NAC-A/B domain-containing protein (LOC101093299), Felis catus

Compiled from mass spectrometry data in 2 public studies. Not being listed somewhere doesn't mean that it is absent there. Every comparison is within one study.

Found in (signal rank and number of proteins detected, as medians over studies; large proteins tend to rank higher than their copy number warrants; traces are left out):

connective tissue [rank 390 of 1800 (1 study)]
oocytes [rank 530 of 3200 (1 study)]
skeletal muscle [rank 470 of 2100 (1 study)]